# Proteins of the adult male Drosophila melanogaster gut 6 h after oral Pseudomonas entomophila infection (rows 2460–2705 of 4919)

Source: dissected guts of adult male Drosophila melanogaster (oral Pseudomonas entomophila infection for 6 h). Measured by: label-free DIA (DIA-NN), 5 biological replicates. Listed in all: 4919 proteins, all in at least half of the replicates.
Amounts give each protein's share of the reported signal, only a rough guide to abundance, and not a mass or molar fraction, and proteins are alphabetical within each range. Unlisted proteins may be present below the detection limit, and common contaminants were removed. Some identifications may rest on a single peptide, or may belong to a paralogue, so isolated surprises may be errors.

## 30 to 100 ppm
gene	description	matched species
accD	Acetyl-coenzyme A carboxylase carboxyl transferase subunit beta	Pseudomonas entomophila
Acer	Angiotensin-converting enzyme-related protein	Drosophila melanogaster
alc	Alicorn, isoform A	Drosophila melanogaster
Alg-2	Apoptosis-linked gene-2	Drosophila melanogaster
Alg9	Alpha-1,2-mannosyltransferase Alg9	Drosophila melanogaster
Alp10	Alkaline phosphatase	Drosophila melanogaster
alpha-Cat	Catenin alpha	Drosophila melanogaster
alpha-Est1	Alpha-Esterase-1	Drosophila melanogaster
anon-EST:Posey214	NADH dehydrogenase [ubiquinone] flavoprotein 3, mitochondrial	Drosophila melanogaster
anon-SAGE:Wang-110	trypsin	Drosophila melanogaster
anon-WO0172774.118	LD21662p	Drosophila melanogaster
anon-WO0172774.24	UBX domain-containing protein 4	Drosophila melanogaster
anon-WO0242455.53	Uncharacterized protein, isoform D	Drosophila melanogaster
argS	Arginine--tRNA ligase	Pseudomonas entomophila
Arpc5	Actin-related protein 2/3 complex subunit 5	Drosophila melanogaster
Arts	Artemis, isoform B	Drosophila melanogaster
atilla	Protein quiver	Drosophila melanogaster
Bap60	Brahma-associated protein of 60 kDa	Drosophila melanogaster
BcDNA.GH02384	Uncharacterized protein, isoform A	Drosophila melanogaster
BcDNA:RE20991	Galectin	Drosophila melanogaster
BEST:LD29996	GH21273p	Drosophila melanogaster
betaGlu	Beta-glucuronidase	Drosophila melanogaster
BG:DS07851.4	DUF3472 domain-containing protein	Drosophila melanogaster
bocks	LEM domain-containing protein Bocksbeutel	Drosophila melanogaster
CanA-14F	Serine/threonine-protein phosphatase 2B catalytic subunit 3	Drosophila melanogaster
CDase	Neutral ceramidase	Drosophila melanogaster
Cdc5	Cell division cycle 5, isoform A	Drosophila melanogaster
CG1295	Uncharacterized protein, isoform C	Drosophila melanogaster
CG1307	Probable peptidyl-tRNA hydrolase 2	Drosophila melanogaster
CG14621	Solute carrier family 35 member E1 homolog	Drosophila melanogaster
CG15099	Protein DOP1 homolog	Drosophila melanogaster
CG32500	NFU1 iron-sulfur cluster scaffold homolog, mitochondrial	Drosophila melanogaster
CG32689	Uncharacterized protein, isoform H	Drosophila melanogaster
CG32919	Fatty acyl-CoA reductase	Drosophila melanogaster
CG34242-RA	IP16893p	Drosophila melanogaster
CG4646	UPF0587 protein CG4646	Drosophila melanogaster
CG5033	Ribosome biogenesis protein BOP1 homolog	Drosophila melanogaster
CG5171-RC	Trehalose 6-phosphate phosphatase	Drosophila melanogaster
CG6659	C-mannosyltransferase dpy-19 homolog	Drosophila melanogaster
cg7903	Uncharacterized protein, isoform A	Drosophila melanogaster
CG9776	Zinc finger matrin-type protein CG9776	Drosophila melanogaster
CHMP2B	Charged multivesicular body protein 2b	Drosophila melanogaster
Cka	Connector of kinase to AP-1, isoform E	Drosophila melanogaster
Clamp	Transcription factor Clamp	Drosophila melanogaster
Coa7	Cytochrome c oxidase assembly factor 7 homolog	Drosophila melanogaster
Coq6	Ubiquinone biosynthesis monooxygenase COQ6, mitochondrial	Drosophila melanogaster
Coq7	5-demethoxyubiquinone hydroxylase, mitochondrial	Drosophila melanogaster
Coq9	Ubiquinone biosynthesis protein COQ9, mitochondrial	Drosophila melanogaster
CSN7	COP9 signalosome complex subunit 7	Drosophila melanogaster
Cul3	Cullin 3, isoform F	Drosophila melanogaster
cup	Protein cup	Drosophila melanogaster
Cyfip	Cytoplasmic FMR1-interacting protein	Drosophila melanogaster
Cyp4ac1	Probable cytochrome P450 4ac1	Drosophila melanogaster
Dcp-1	Caspase-1	Drosophila melanogaster
Der-2	Derlin	Drosophila melanogaster
Dhdds	Alkyl transferase	Drosophila melanogaster
Dmel\CG10194	GH04973p	Drosophila melanogaster
Dmel\CG10514	LP23833p	Drosophila melanogaster
Dmel\CG11396	RE19263p	Drosophila melanogaster
Dmel\CG11790	GH08893p	Drosophila melanogaster
Dmel\CG11858	Peptidyl-prolyl cis-trans isomerase	Drosophila melanogaster
Dmel\CG11892	GH09761p	Drosophila melanogaster
Dmel\CG12321	Proteasome assembly chaperone 2	Drosophila melanogaster
Dmel\CG1236	Glyoxylate reductase/hydroxypyruvate reductase	Drosophila melanogaster
Dmel\CG12974	RE38102p	Drosophila melanogaster
Dmel\CG13901	Protein DPCD	Drosophila melanogaster
Dmel\CG14131	MIP04801p	Drosophila melanogaster
Dmel\CG14196	IP13170p	Drosophila melanogaster
Dmel\CG14354	AT11648p	Drosophila melanogaster
Dmel\CG14606	Uncharacterized protein, isoform C	Drosophila melanogaster
Dmel\CG15111	Lysophosphatidylserine lipase ABHD12	Drosophila melanogaster
Dmel\CG15715	Zinc finger protein 706	Drosophila melanogaster
Dmel\CG1582	Putative ATP-dependent RNA helicase DHX57	Drosophila melanogaster
Dmel\CG1637	Purple acid phosphatase	Drosophila melanogaster
Dmel\CG17292	GH01208p	Drosophila melanogaster
Dmel\CG1737	FI19420p1	Drosophila melanogaster
Dmel\CG17855	IP09645p	Drosophila melanogaster
Dmel\CG18528	RE57978p	Drosophila melanogaster
Dmel\CG18745	LP01847p	Drosophila melanogaster
Dmel\CG2059	sn-1-specific diacylglycerol lipase ABHD11	Drosophila melanogaster
Dmel\CG2100	GM13341p	Drosophila melanogaster
Dmel\CG2233	GH20802p	Drosophila melanogaster
Dmel\CG30495	NADP-retinol dehydrogenase	Drosophila melanogaster
Dmel\CG34325	MIP06432p1	Drosophila melanogaster
Dmel\CG42336	Uncharacterized protein, isoform D	Drosophila melanogaster
Dmel\CG4239	GH25683p	Drosophila melanogaster
Dmel\CG42762	Secreted protein	Drosophila melanogaster
Dmel\CG46459	Ubiquinol-cytochrome-c reductase complex assembly factor 2	Drosophila melanogaster
Dmel\CG5001	FI02090p	Drosophila melanogaster
Dmel\CG5080	LD34147p	Drosophila melanogaster
Dmel\CG5149	MTOR-associated protein MEAK7	Drosophila melanogaster
Dmel\CG5447	Ras modification protein ERF4	Drosophila melanogaster
Dmel\CG5726	RE28271p	Drosophila melanogaster
Dmel\CG5828	4'-phosphopantetheine phosphatase	Drosophila melanogaster
Dmel\CG6225	RE14195p	Drosophila melanogaster
Dmel\CG6878	Reactive oxygen species modulator 1	Drosophila melanogaster
Dmel\CG7133	DnaJ homolog subfamily B member 9	Drosophila melanogaster
Dmel\CG7768	Peptidyl-prolyl cis-trans isomerase	Drosophila melanogaster
Dmel\CG7882	IP16073p	Drosophila melanogaster
Dmel\CG8237	LD27256p	Drosophila melanogaster
Dmel\CG8545	LD11307p	Drosophila melanogaster
Dmel\CG8547	Uncharacterized protein, isoform C	Drosophila melanogaster
Dmel\CG8675	CG8675-PA	Drosophila melanogaster
Dmel\CG9596	tRNA (adenine(58)-N(1))-methyltransferase non-catalytic subunit TRM6	Drosophila melanogaster
DPCoAC	Dephosphocoenzyme A carrier, isoform A	Drosophila melanogaster
Drip	Aquaporin	Drosophila melanogaster
Eaat1	Amino acid transporter	Drosophila melanogaster
EbpIII	Ejaculatory bulb-specific protein 3	Drosophila melanogaster
EG:39E1.2	Protein KTI12 homolog	Drosophila melanogaster
eIF2Bgamma	Eukaryotic translation initiation factor 2B subunit gamma	Drosophila melanogaster
EMC10	ER membrane protein complex subunit 10	Drosophila melanogaster
Enoph	Enolase-phosphatase E1	Drosophila melanogaster
epsilonTry	Trypsin epsilon	Drosophila melanogaster
Ero1L	Ero1-like protein	Drosophila melanogaster
Fam114A	FI01459p	Drosophila melanogaster
Fas3	Fasciclin-3	Drosophila melanogaster
Fatp3	Fatty acid transport protein 3, isoform A	Drosophila melanogaster
fmt	Fiery mountain, isoform D	Drosophila melanogaster
fs(1)h	Homeotic protein female sterile	Drosophila melanogaster
fu	Serine/threonine-protein kinase fused	Drosophila melanogaster
Galphai	G protein alpha i subunit	Drosophila melanogaster
GalT1	Hexosyltransferase	Drosophila melanogaster
GILT1	GILT-like protein 1	Drosophila melanogaster
gltX	Glutamate--tRNA ligase	Pseudomonas entomophila
Gnpnat	Probable glucosamine 6-phosphate N-acetyltransferase	Drosophila melanogaster
Gyf	GIGYF family protein Gyf	Drosophila melanogaster
Hem	Membrane-associated protein Hem	Drosophila melanogaster
hisZ	ATP phosphoribosyltransferase regulatory subunit	Pseudomonas entomophila
Hmgcl	Hydroxymethylglutaryl-CoA lyase	Drosophila melanogaster
holn1	CD2 antigen cytoplasmic tail-binding protein 2 homolog	Drosophila melanogaster
Hyccin	GH21176p	Drosophila melanogaster
hyd	E3 ubiquitin-protein ligase hyd	Drosophila melanogaster
Ipk2	Kinase	Drosophila melanogaster
Irk3	Inwardly rectifying potassium channel 3, isoform D	Drosophila melanogaster
jagn	Protein jagunal	Drosophila melanogaster
Jon44E	Jonah 44E, isoform A	Drosophila melanogaster
Kap-alpha1	Importin subunit alpha	Drosophila melanogaster
Klp10A	Kinesin-like protein Klp10A	Drosophila melanogaster
Klp31E	Kinesin-like protein at 31E, isoform A	Drosophila melanogaster
krz	Kurtz arrestin	Drosophila melanogaster
l(3)02640	Hydroxymethylbilane synthase	Drosophila melanogaster
LeuRS-m	Leucine--tRNA ligase	Drosophila melanogaster
Lsm12a	LSM12 homolog A	Drosophila melanogaster
mahe	RNA helicase	Drosophila melanogaster
Mayo	Mayo	Drosophila melanogaster
mbo	Nuclear pore complex protein Nup88	Drosophila melanogaster
Membrin	Probable Golgi SNAP receptor complex member 2	Drosophila melanogaster
mio	GATOR2 complex protein Mio	Drosophila melanogaster
Miro	Mitochondrial Rho GTPase	Drosophila melanogaster
MKP-like	Dual specificity protein phosphatase	Drosophila melanogaster
mmy	UDP-N-acetylglucosamine diphosphorylase	Drosophila melanogaster
mod(mdg4)	Modifier of mdg4	Drosophila melanogaster
Mon1	Vacuolar fusion protein MON1 homolog	Drosophila melanogaster
mop	Myopic	Drosophila melanogaster
mRpL11	Large ribosomal subunit protein uL11m	Drosophila melanogaster
mRpL17	39S ribosomal protein L17, mitochondrial	Drosophila melanogaster
mRpL27	Mitochondrial ribosomal protein L27, isoform A	Drosophila melanogaster
mRpL36	Ribosomal protein	Drosophila melanogaster
mRpL39	Large ribosomal subunit protein mL39	Drosophila melanogaster
mRpL47	Large ribosomal subunit protein uL29m	Drosophila melanogaster
mRpS11	Mitochondrial ribosomal protein S11	Drosophila melanogaster
mRpS23	Mitochondrial ribosomal protein S23	Drosophila melanogaster
mRpS25	Small ribosomal subunit protein mS25	Drosophila melanogaster
mtm	Phosphatidylinositol-3,5-bisphosphate 3-phosphatase	Drosophila melanogaster
mub	Mushroom-body expressed, isoform K	Drosophila melanogaster
Mul1	Mitochondrial E3 ubiquitin protein ligase 1	Drosophila melanogaster
Mulk	Acylglycerol kinase, mitochondrial	Drosophila melanogaster
nadE	NH(3)-dependent NAD(+) synthetase	Pseudomonas entomophila
nadK	NAD kinase	Pseudomonas entomophila
Neb-cGP	Neb-cGP, isoform A	Drosophila melanogaster
Nedd4	E3 ubiquitin-protein ligase Nedd-4	Drosophila melanogaster
Nep2	Neprilysin-2	Drosophila melanogaster
Nep5	Neprilysin 5, isoform D	Drosophila melanogaster
Nepl18	Neprilysin-like 18	Drosophila melanogaster
Nmnat	Nicotinamide-nucleotide adenylyltransferase	Drosophila melanogaster
Non1	Nucleolar GTP-binding protein 1	Drosophila melanogaster
Non3	Ribosome production factor 2 homolog	Drosophila melanogaster
Not1	Not1, isoform H	Drosophila melanogaster
Nubp2	Cytosolic Fe-S cluster assembly factor Nubp2 homolog	Drosophila melanogaster
Nubpl	Iron-sulfur cluster transfer protein Nubpl	Drosophila melanogaster
Nup107	Nuclear pore complex protein Nup107	Drosophila melanogaster
Nup154	Nuclear pore complex protein Nup154	Drosophila melanogaster
oys	Lysophospholipid acyltransferase 6	Drosophila melanogaster
Pak	Serine/threonine-protein kinase Pak	Drosophila melanogaster
Patr-1	Protein associated with topo II related-1, isoform A	Drosophila melanogaster
Pax	Paxillin	Drosophila melanogaster
Pect	Ethanolamine-phosphate cytidylyltransferase	Drosophila melanogaster
Pex1	Peroxin-1	Drosophila melanogaster
Pez	Pez, isoform A	Drosophila melanogaster
Pfdn5	Probable prefoldin subunit 5	Drosophila melanogaster
Pfrx	6-phosphofructo 2-kinase/fructose 2,6-bisphosphatase long form	Drosophila melanogaster
pgi	Glucose-6-phosphate isomerase	Pseudomonas entomophila
POLDIP2	Polymerase (DNA-directed), delta interacting protein 2, isoform B	Drosophila melanogaster
Polr1C	DNA-directed RNA polymerases I and III subunit RPAC1	Drosophila melanogaster
PP2C	GM14138p	Drosophila melanogaster
pr	6-pyruvoyl tetrahydrobiopterin synthase	Drosophila melanogaster
Prp19	Pre-mRNA-processing factor 19	Drosophila melanogaster
Prp5	RNA helicase	Drosophila melanogaster
Prp6	Pre-mRNA-processing factor 6	Drosophila melanogaster
psd	Phosphatidylserine decarboxylase proenzyme	Pseudomonas entomophila
PSEEN1744	Putative 4-hydroxy-4-methyl-2-oxoglutarate aldolase	Pseudomonas entomophila
Ptpa	Serine/threonine-protein phosphatase 2A activator	Drosophila melanogaster
Pus1	Pseudouridine synthase 1, isoform B	Drosophila melanogaster
Pus7	Pseudouridylate synthase 7 homolog	Drosophila melanogaster
Rab35	LD21953p	Drosophila melanogaster
Ranbp16	Ran-binding protein 16	Drosophila melanogaster
RanBP3	LD02979p	Drosophila melanogaster
RanBPM	Ran-binding proteins 9/10 homolog	Drosophila melanogaster
Rbm13	Protein MAK16 homolog	Drosophila melanogaster
Roe1	GrpE protein homolog, mitochondrial	Drosophila melanogaster
row	Relative of woc, isoform C	Drosophila melanogaster
rpmH	Large ribosomal subunit protein bL34	Pseudomonas entomophila
RtcB	RNA-splicing ligase RtcB homolog	Drosophila melanogaster
Sams	S-adenosylmethionine synthase	Drosophila melanogaster
Sap-r	BcDNA.GH08312	Drosophila melanogaster
Sarm	NAD(+) hydrolase sarm1	Drosophila melanogaster
Scp2	Calcium-binding protein	Drosophila melanogaster
sel	Protein seele	Drosophila melanogaster
SelT	Thioredoxin reductase-like selenoprotein T homolog CG3887	Drosophila melanogaster
Sgt	LD24721p	Drosophila melanogaster
sicily	NADH dehydrogenase (ubiquinone) complex I, assembly factor 6 homolog	Drosophila melanogaster
Sil1	Nucleotide exchange factor Sil1	Drosophila melanogaster
sip3	E3 ubiquitin-protein ligase HRD1	Drosophila melanogaster
SMAP	FI20236p1	Drosophila melanogaster
SMC3	Structural maintenance of chromosomes protein	Drosophila melanogaster
snRNP-U1-70K	U1 small nuclear ribonucleoprotein 70 kDa	Drosophila melanogaster
SPE	Spaetzle-processing enzyme	Drosophila melanogaster
Stat92E	Signal transducer and transcription activator	Drosophila melanogaster
sthA	Soluble pyridine nucleotide transhydrogenase	Pseudomonas entomophila
STUB1	RING-type E3 ubiquitin transferase	Drosophila melanogaster
t	Beta-alanyl-dopamine/carcinine hydrolase	Drosophila melanogaster
Tcs5	Non-specific serine/threonine protein kinase	Drosophila melanogaster
tmn	RE20510p	Drosophila melanogaster
TORIP	LD31235p	Drosophila melanogaster
Traf-like	RE66324p	Drosophila melanogaster
Trpml	SD02261p	Drosophila melanogaster
TSG101	Tumor suppressor protein 101	Drosophila melanogaster
U2A	Probable U2 small nuclear ribonucleoprotein A'	Drosophila melanogaster
Uch	Ubiquitin carboxyl-terminal hydrolase	Drosophila melanogaster
Ude	Uracil-DNA degrading factor, isoform B	Drosophila melanogaster
Ugalt	EG:100G10.5 protein	Drosophila melanogaster
Usp47	Ubiquitin carboxyl-terminal hydrolase 47	Drosophila melanogaster
Uxs	UDP-glucuronate decarboxylase	Drosophila melanogaster
yidC	Membrane protein insertase YidC	Pseudomonas entomophila
ZnT49B	Zinc transporter 9	Drosophila melanogaster
Zpr1	Zinc finger protein ZPR1	Drosophila melanogaster